Zymomonas mobilis tilS tRNA(Ile)-lysidine synthase

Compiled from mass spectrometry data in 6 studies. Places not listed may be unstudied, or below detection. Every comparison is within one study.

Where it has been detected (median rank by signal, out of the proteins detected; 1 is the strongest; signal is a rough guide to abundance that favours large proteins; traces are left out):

• cultured cells: no. 960 of 1500 (3 studies, 930 to 960)

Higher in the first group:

• 0.15 M isobutanol vs untreated minimal medium [Zymomonas mobilis ZM4 cultures grown anaerobically]: 1.7-fold (n=4)

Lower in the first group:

• cellobiose-adapted growth vs glucose growth [cell pellets of Zymomonas mobilis ZM4 expressing Caulobacter crescentus glycosyl hydrolase GH3]: 1.9-fold (n=3)
• aerobic vs anaerobic growth, rich medium, stationary phase [Zymomonas mobilis ZM4 cells grown in rich medium with glucose]: 2.2-fold (n=3)
• minimal vs rich medium, anaerobic, growth phase [Zymomonas mobilis ZM4 cells grown in minimal medium with glucose vs Zymomonas mobilis ZM4 cells grown in rich medium with glucose]: 2.1-fold (n=3)
• minimal vs rich medium, anaerobic, stationary phase [Zymomonas mobilis ZM4 cells grown in minimal medium with glucose vs Zymomonas mobilis ZM4 cells grown in rich medium with glucose]: 2.7-fold (n=3)
• ammonium-limited shift to N2 fixation (1 h) vs ammonium-replete control at 1 h [anaerobic minimal-medium cultures of Zymomonas mobilis ZM4 grown on glucose]: 1.8-fold (n=2)
• 6 h vs first sample during ammonium-limited shift to N2 fixation [anaerobic minimal-medium cultures of Zymomonas mobilis ZM4 grown on glucose]: 2.2-fold (n=3)